**Bacillus subtilis znuA, High-affinity zinc uptake system protein ZnuA**

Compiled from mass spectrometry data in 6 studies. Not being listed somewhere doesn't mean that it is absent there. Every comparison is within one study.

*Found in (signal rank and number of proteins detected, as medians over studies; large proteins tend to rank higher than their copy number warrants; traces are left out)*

• spores [#220 of 1300 (1 study)]
• cultured cells [#780 of 1600 (3 studies, 740 to 880)]
• pellicle biofilm [#1100 of 2500 (1 study)]
• spores and germinating cells [#920 of 1500 (1 study)]

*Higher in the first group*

• Bacillus subtilis strain 168 (KM0) cells grown in mineral salt medium; 75 g/L surfactin (10 min) vs untreated: 1.7x (n=3)
• pellicle biofilm of Bacillus subtilis NCIB 3610; 20 h vs 8 h of biofilm growth: 60x (n=3)
• pellicle biofilm of Bacillus subtilis NCIB 3610; 32 h vs 8 h of biofilm growth: 60x (n=3)

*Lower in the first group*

• Bacillus subtilis PY79 wild-type cells; 3% ethanol (60 min) vs untreated: 1.9x (n=3)
• Bacillus subtilis PY79 cells with clean deletion of rsbRA-rsbS and all other stressosome components; 3% ethanol (60 min) vs untreated, in stressosome deletion strain: 1.5x (n=3)
• Bacillus subtilis PY79 cells with stop codons in rsbRA and rsbS and deletion of other stressosome components; 3% ethanol (60 min) vs untreated, in rsbRA/rsbS stop-codon strain: 2.1x (n=3)
• Bacillus subtilis cultures grown in LB medium at 37 °C; 60 min at 54 °C vs before heat shock, ymcA deletion: 2x (n=3)